**Equus caballus HSPB1 – Heat shock protein beta-1**

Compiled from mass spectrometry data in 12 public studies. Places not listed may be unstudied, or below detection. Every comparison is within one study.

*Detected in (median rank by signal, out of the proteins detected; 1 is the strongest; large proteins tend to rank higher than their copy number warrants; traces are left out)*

- right atrium — no. 48 of 3900 (2 studies, 45 to 50)
- right ventricle — no. 52 of 4600 (1 study)
- left atrium — no. 47 of 3100 (3 studies, 26 to 56)
- left ventricle — no. 55 of 3600 (2 studies, 44 to 66)
- articular cartilage — no. 61 of 3000 (1 study)
- uterine fluid — no. 23 of 360 (1 study)
- deep digital flexor tendon — no. 110 of 3900 (1 study)
- superficial digital flexor tendon — no. 120 of 4600 (1 study)
- dental pulp — no. 51 of 880 (1 study)
- endometrium — no. 86 of 2000 (1 study)
- common digital extensor tendon — no. 150 of 3800 (1 study)
- myofibroblasts — no. 160 of 3200 (1 study)
- synovial fluid — no. 87 of 670 (1 study)
- seminal plasma — no. 83 of 550 (1 study)
- yolk sac fluid — no. 220 of 660 (1 study)

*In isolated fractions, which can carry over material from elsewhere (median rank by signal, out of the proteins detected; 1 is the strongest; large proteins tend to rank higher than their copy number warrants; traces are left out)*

- superficial digital flexor tendon, interfascicular matrix — no. 58 of 370 (1 study)

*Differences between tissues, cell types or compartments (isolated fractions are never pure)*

- Equus caballus | deep digital flexor tendon vs common digital extensor tendon | 1.5× higher (n=19)